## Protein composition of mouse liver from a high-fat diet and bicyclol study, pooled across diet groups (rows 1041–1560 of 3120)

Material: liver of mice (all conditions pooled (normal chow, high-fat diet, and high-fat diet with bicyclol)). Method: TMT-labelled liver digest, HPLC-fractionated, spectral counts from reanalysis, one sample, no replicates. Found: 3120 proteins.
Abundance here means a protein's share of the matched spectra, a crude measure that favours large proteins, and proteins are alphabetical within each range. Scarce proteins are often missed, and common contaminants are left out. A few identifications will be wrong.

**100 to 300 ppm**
Aacs [Q9D2R0]; Abcb4 [P21440]; Abcc2 [Q8VI47]; Acacb [E9Q4Z2]; Acbd3 [Q8BMP6]; Acnat1 [A2AKK5]; Acot12 [Q9DBK0]; Acot4 [Q8BWN8]; Acp6 [Q8BP40]; Acsf3 [Q3URE1]; Adi1 [Q99JT9]; Adss2 [P46664]; Afdn [Q9QZQ1]; Afg3l2 [Q8JZQ2]; Aimp1 [P31230]; Ak4 [Q9WUR9].
Akr1b1 [P45376]; Anxa1 [P10107]; Aox1 [O54754]; Ap1b1 [O35643]; Ap2a1 [P17426]; Apex1 [P28352]; Apmap [Q9D7N9]; Apoa2 [P09813]; Apoh [Q01339]; Apoo [Q9DCZ4]; Apool [Q78IK4]; Arfgap2 [Q99K28]; Arhgap1 [Q5FWK3]; Arl8b [Q9CQW2]; Arpc4 [P59999]; As3mt [Q91WU5].
Asgr2 [P24721]; Aspdh [Q9DCQ2]; Aspg [A0JNU3]; Atl2 [Q6PA06]; Atl3 [Q91YH5]; Atox1 [O08997]; Atp13a1 [Q9EPE9]; Atp5mf [P56135]; Atp6v1b2 [P62814]; Atxn2 [O70305]; Baat [Q91X34]; Blvra [Q9CY64]; Bzw1 [Q9CQC6]; C8a [Q8K182]; Capn2 [O08529]; Capns1 [O88456].
Capza1 [P47753]; Cavin1 [O54724]; Ccdc47 [Q9D024]; Ccs [Q9WU84]; Cdc123 [Q8CII2]; Cdc42 [P60766]; Cdc42bpb [Q7TT50]; Cfb [P04186]; Chchd2 [Q9D1L0]; Clic4 [Q9QYB1]; Clip1 [Q922J3]; Clta [O08585]; Cmah [Q61419]; Cmas [Q99KK2]; Cnbp [P53996]; Col6a2 [Q02788].
Cops4 [O88544]; Copz1 [P61924]; Cotl1 [Q9CQI6]; Cpne3 [Q8BT60]; Creld2 [Q9CYA0]; Cse1l [Q9ERK4]; Ctnnb1 [Q02248]; Cyb5b [Q9CQX2]; Cyp2c55 [Q9D816]; Cyp2j5 [O54749]; Cyp3a13 [Q64464]; Cyp4f14 [Q9EP75]; Dcaf11 [Q91VU6]; Dctn2 [Q99KJ8]; Ddx17 [Q501J6]; Ddx46 [Q569Z5].
Ddx6 [P54823]; Decr2 [Q9WV68]; Dhx15 [O35286]; Dnajc11 [Q5U458]; Dnm2 [P39054]; Drg1 [P32233]; Dsp [E9Q557]; Dync1i2 [O88487]; Dynll2 [Q9D0M5]; Echdc1 [Q9D9V3]; Eefsec [Q9JHW4]; Ehd1 [Q9WVK4]; Eif1 [P48024]; Eif1a [Q60872]; Eif3e [P60229]; Eif3i [Q9QZD9].
Eif3j2 [Q66JS6]; Eif4a2 [P10630]; Eif4h [Q9WUK2]; Eif6 [O55135]; Elob [P62869]; Eloc [P83940]; Emc2 [Q9CRD2]; Eml2 [Q7TNG5]; Erh [P84089]; Erlin2 [Q8BFZ9]; Esrp2 [Q8K0G8]; Etf1 [Q8BWY3]; Ewsr1 [Q61545]; Fam136a [Q9CR98]; Farsa [Q8C0C7]; Fau [P62862].
Fdx1 [P46656]; Fermt2 [Q8CIB5]; Fkbp3 [Q62446]; Fkbp5 [Q64378]; Flad1 [Q8R123]; Fndc3a [Q8BX90]; Fus [P56959]; G3bp2 [P97379]; Gars1 [Q9CZD3]; Gda [Q9R111]; Gdi1 [P50396]; Gfer [P56213]; Glrx3 [Q9CQM9]; Glyctk [Q8QZY2]; Gmppb [Q8BTZ7]; Gnai2 [P08752].
Gnas [Q6R0H7]; Gnb1 [P62874]; Gnb2 [P62880]; Gorasp2 [Q99JX3]; Grb2 [Q60631]; Gsdmd [Q9D8T2]; Gstm7 [Q80W21]; H1-0 [P10922]; Helz2 [E9QAM5]; Hnrnpa1 [P49312]; Hnrnpul2 [Q00PI9]; Hoga1 [Q9DCU9]; Hpgd [Q8VCC1]; Hrg [Q9ESB3]; Hsd17b11 [Q9EQ06]; Hsd17b6 [Q9R092].
Hsdl2 [Q2TPA8]; Htatip2 [Q9Z2G9]; Iah1 [Q9DB29]; Iars1 [Q8BU30]; Icam1 [P13597]; Ilk [O55222]; Inhca [Q9DBD0]; Isoc1 [Q91V64]; Itih4 [A6X935]; Iyd [Q9DCX8]; Klc4 [Q9DBS5]; Kpna3 [O35344]; Krt19 [P19001]; L2hgdh [Q91YP0]; Lamp1 [P11438]; Ldah [Q8BVA5].
Lgals3bp [Q07797]; Lman2 [Q9DBH5]; Lonp2 [Q9DBN5]; Lrrc47 [Q505F5]; Luc7l2 [Q7TNC4]; Lum [P51885]; Lypla1 [P97823]; M6pr [P24668]; Marcks [P26645]; Mat2a [Q3THS6]; Mbp [P04370]; Mecr [Q9DCS3]; Mettl26 [Q9DCS2]; Mgll [O35678]; Mix23 [Q8R3Q6]; Mov10 [P23249].
Mpc2 [Q9D023]; Mrpl12 [Q9DB15]; Mrpl39 [Q9JKF7]; Mrpl47 [Q8K2Y7]; Mt1 [P02802]; Mt2 [P02798]; Mtatp8 [P03930]; Mtch2 [Q791V5]; Mybbp1a [Q7TPV4]; Myh11 [O08638]; Myl12b [Q3THE2]; Mylk [Q6PDN3]; Myo1c [Q9WTI7]; Naa15 [Q80UM3]; Naxd [Q9CZ42]; Ndufb5 [Q9CQH3].
Ndufb8 [Q9D6J5]; Ndufs7 [Q9DC70]; Ndufv3 [Q8BK30]; Nedd4 [P46935]; Nedd8 [P29595]; Nfs1 [Q9Z1J3]; Nipsnap3b [Q9CQE1]; Nmt1 [O70310]; Nploc4 [P60670]; Nudt19 [P11930]; Osbp [Q3B7Z2]; Otub1 [Q7TQI3]; Oxsr1 [Q6P9R2]; Pacsin3 [Q99JB8]; Paics [Q9DCL9]; Pals2 [Q9JLB0].
Parp9 [Q8CAS9]; Parva [Q9EPC1]; Pcbd1 [P61458]; Pcbp2 [Q61990]; Pcyox1 [Q9CQF9]; Pdhx [Q8BKZ9]; Pdlim1 [O70400]; Pdlim5 [Q8CI51]; Pdxdc1 [Q99K01]; Pdxk [Q8K183]; Pepd [Q11136]; Pex1 [Q5BL07]; Pex14 [Q9R0A0]; Pex19 [Q8VCI5]; Pex5 [O09012]; Pgm3 [Q9CYR6].
Phyhd1 [Q9DB26]; Picalm [Q7M6Y3]; Plpbp [Q9Z2Y8]; Pm20d1 [Q8C165]; Pmpca [Q9DC61]; Pmpcb [Q9CXT8]; Pnpt1 [Q8K1R3]; Poldip2 [Q91VA6]; Ppif [Q99KR7]; Ppm1b [P36993]; Ppp1ca [P62137]; Preb [Q9WUQ2]; Prkar2a [P12367]; Prpf8 [Q99PV0]; Prps1 [Q9D7G0]; Psma2 [P49722].
Psma4 [Q9R1P0]; Psmb2 [Q9R1P3]; Psmb8 [P28063]; Psmd14 [O35593]; Psmd4 [O35226]; Psmd5 [Q8BJY1]; Psme3 [P61290]; Ptbp1 [P17225]; Ptpn6 [P29351]; Pura [P42669]; Pycr3 [Q9DCC4]; Rab11b [P46638]; Rab35 [Q6PHN9]; Rab6a [P35279]; Rbm14 [Q8C2Q3]; Rigi [Q6Q899].
Rpl14 [Q9CR57]; Rpl29 [P47915]; Rpl36 [P47964]; Rpl37a [P61514]; Rpl38 [Q9JJI8]; Rps13 [P62301]; Rps24 [P62849]; Rps26 [P62855]; Ruvbl2 [Q9WTM5]; Samhd1 [Q60710]; Scfd1 [Q8BRF7]; Scpep1 [Q920A5]; Sec61a1 [P61620]; Sec62 [Q8BU14]; Septin2 [P42208]; Serpinc1 [P32261].
Sf3b3 [Q921M3]; Sgpl1 [Q8R0X7]; Sgta [Q8BJU0]; Shpk [Q9D5J6]; Smc1a [Q9CU62]; Snap23 [O09044]; Snrnp70 [Q62376]; Sntb1 [Q99L88]; Soat2 [O88908]; Sorbs2 [Q3UTJ2]; Spta1 [P08032]; Srp54 [P14576]; Srsf2 [Q62093]; Ssbp1 [Q9CYR0]; Ssr1 [Q9CY50]; Sult1a1 [P52840].
Tagln2 [Q9WVA4]; Tbca [P48428]; Tbcb [Q9D1E6]; Tbcel [Q8C5W3]; Tbl2 [Q9R099]; Tfam [P40630]; Thnsl2 [Q80W22]; Timm50 [Q9D880]; Timm9 [Q9WV98]; Tjp2 [Q9Z0U1]; Tmem214 [Q8BM55]; Tmod3 [Q9JHJ0]; Tmpo [Q61029]; Tpd52l2 [Q9CYZ2]; Tpm1 [P58771]; Tpm4 [Q6IRU2].
Trim28 [Q62318]; Tsfm [Q9CZR8]; Tubb2a [Q7TMM9]; Twf1 [Q91YR1]; Txndc17 [Q9CQM5]; Txnl1 [Q8CDN6]; Txnrd2 [Q9JLT4]; Tymp [Q99N42]; Uap1 [Q91YN5]; Ubap2l [Q80X50]; Ube2l3 [P68037]; Ube2v1 [Q9CZY3]; Ube3a [O08759]; Ubr4 [A2AN08]; Uchl3 [Q9JKB1]; Ufc1 [Q9CR09].
Ufl1 [Q8CCJ3]; Ugt1a9 [Q62452]; Usp4 [P35123]; Usp9x [P70398]; Vapb [Q9QY76]; Vat1 [Q62465]; Vtn [P29788]; Wars1 [P32921]; Zc3hav1 [Q3UPF5].

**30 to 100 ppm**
Aarsd1 [Q3THG9]; Abca6 [Q8K441]; Abcb10 [Q9JI39]; Abcb7 [Q61102]; Abcf3 [Q8K268]; Acin1 [Q9JIX8]; Acot13 [Q9CQR4]; Akr1b7 [P21300]; Anp32b [Q9EST5]; Ap1m1 [P35585]; Api5 [O35841]; Apoc1 [P34928]; Apoc3 [P33622]; Arf4 [P61750]; Arpc1b [Q9WV32]; Atp6v0d1 [P51863]; Auh [Q9JLZ3]; Basp1 [Q91XV3]; Bcl2l13 [P59017]; Blmh [Q8R016]; Bpgm [P15327]; Brap [Q99MP8]; Bub3 [Q9WVA3]; C8b [Q8BH35]; C9 [P06683].
Cacybp [Q9CXW3]; Cfi [Q61129]; Chordc1 [Q9D1P4]; Ckb [Q04447]; Clec4f [P70194]; Clic1 [Q9Z1Q5]; Clint1 [Q99KN9]; Clptm1 [Q8VBZ3]; Cmpk2 [Q3U5Q7]; Cnn3 [Q9DAW9]; Cnpy3 [Q9DAU1]; Coa7 [Q921H9]; Col14a1 [Q80X19]; Col1a1 [P11087]; Col4a2 [P08122]; Col6a1 [Q04857]; Copg2 [Q9QXK3]; Coro1a [O89053]; Coro1c [Q9WUM4]; Cox7a2l [Q61387]; Csrp3 [P50462]; Cstb [Q62426]; Ctsl [P06797]; Cul3 [Q9JLV5]; Cyfip1 [Q7TMB8].
Cyp2d11 [P24457]; Cyp51a1 [Q8K0C4]; Ddrgk1 [Q80WW9]; Dek [Q7TNV0]; Diaph1 [O08808]; Dnajb11 [Q99KV1]; Dnajc7 [Q9QYI3]; Eif4e [P63073]; Eif4g2 [Q62448]; Endog [O08600]; Epb41l2 [O70318]; Epn1 [Q80VP1]; Eps15 [P42567]; Eps15l1 [Q60902]; Erc1 [Q99MI1]; Etnppl [Q8BWU8]; Fahd2a [Q3TC72]; Farp2 [Q91VS8]; Fhit [O89106]; Flii [Q9JJ28]; Fxr1 [Q61584]; Gcc2 [Q8CHG3]; Ggact [Q923B0]; Gimap4 [Q99JY3]; Glg1 [Q61543].
Gmppa [Q922H4]; Golim4 [Q8BXA1]; Gspt1 [Q8R050]; H2az1 [P0C0S6]; Hip1r [Q9JKY5]; Hmbs [P22907]; Hmgb1 [P63158]; Hmgcs1 [Q8JZK9]; Hnmt [Q91VF2]; Hnrnph2 [P70333]; Hspa4l [P48722]; Idi1 [P58044]; Ido2 [Q8R0V5]; Impa1 [O55023]; Iqgap1 [Q9JKF1]; Iscu [Q9D7P6]; Itpr2 [Q9Z329]; Lpp [Q8BFW7]; Lsm14a [Q8K2F8]; Macf1 [Q9QXZ0]; Macrod1 [Q922B1]; Maoa [Q64133]; Mapre1 [Q61166]; Mars1 [Q68FL6]; Mavs [Q8VCF0].
Metap1 [Q8BP48]; Mfn1 [Q811U4]; Mprip [P97434]; Mrps22 [Q9CXW2]; Mta2 [Q9R190]; Mtx2 [O88441]; Myg1 [Q9JK81]; Myh14 [Q6URW6]; Myl3 [P09542]; Myo6 [Q64331]; Naga [Q9QWR8]; Nans [Q99J77]; Nap1l4 [Q78ZA7]; Naxe [Q8K4Z3]; Ndufb11 [O09111]; Ndufb3 [Q9CQZ6]; Ndufs5 [Q99LY9]; Nhp2 [Q9CRB2]; Npc2 [Q9Z0J0]; Npepl1 [Q6NSR8]; Npepps [Q11011]; Nsun2 [Q1HFZ0]; Numb [Q9QZS3]; Nup93 [Q8BJ71]; Ociad2 [Q9D8W7].
Pcyt1a [P49586]; Pdcd4 [Q61823]; Pfkfb1 [P70266]; Pitrm1 [Q8K411]; Plaa [P27612]; Plin3 [Q9DBG5]; Pnpo [Q91XF0]; Ppp1r7 [Q3UM45]; Ppp2ca [P63330]; Ppp5c [Q60676]; Ppp6r3 [Q922D4]; Prkar1a [Q9DBC7]; Prpf19 [Q99KP6]; Prxl2b [Q9DB60]; Psmb10 [O35955]; Psmd7 [P26516]; Ptges2 [Q8BWM0]; Ptgr2 [Q8VDQ1]; Pyroxd2 [Q3U4I7]; Q5EBG8 (Uncharacterized protein C1orf50 homolog); Rab1b [Q9D1G1]; Rab9a [Q9R0M6]; Rbm47 [Q91WT8]; Rbp4 [Q00724]; Rbpms [Q9WVB0].
Rdh11 [Q9QYF1]; Rps27l [Q6ZWY3]; Rsu1 [Q01730]; Safb [D3YXK2]; Sbds [P70122]; Scarb1 [Q61009]; Scd1 [P13516]; Sec24a [Q3U2P1]; Sec61b [Q9CQS8]; Septin11 [Q8C1B7]; Septin9 [Q80UG5]; Serpina1b [P22599]; Serpina3n [Q91WP6]; Serpinb6 [Q60854]; Sirt5 [Q8K2C6]; Slc25a12 [Q8BH59]; Slc25a23 [Q6GQS1]; Slc26a1 [P58735]; Slc4a1 [P04919]; Slmap [Q3URD3]; Snrnp200 [Q6P4T2]; Snrpd3 [P62320]; Snu13 [Q9D0T1]; Snx6 [Q6P8X1]; Spcs1 [Q9D958].
Srrt [Q99MR6]; Srsf6 [Q3TWW8]; Ssr4 [Q62186]; Sugt1 [Q9CX34]; Sult1b1 [Q9QWG7]; Taok3 [Q8BYC6]; Tapbp [Q9R233]; Tbc1d15 [Q9CXF4]; Timm10 [P62073]; Tmed9 [Q99KF1]; Tmem30a [Q8VEK0]; Tor1aip1 [Q921T2]; Urod [P70697]; Usp10 [P52479]; Usp47 [Q8BY87]; Ythdf3 [Q8BYK6].